Rattus norvegicus AABR07005588.1 – THUMP domain containing 1 [A0ABK0LET2]

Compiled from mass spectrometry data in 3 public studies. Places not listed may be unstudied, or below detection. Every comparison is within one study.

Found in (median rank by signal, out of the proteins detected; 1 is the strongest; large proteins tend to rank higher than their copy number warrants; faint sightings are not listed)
- INS-1E cells — rank 860 of 2500 (1 study)
- PC12 cells — rank 1400 of 3900 (1 study)
- liver — rank 2300 of 3500 (1 study)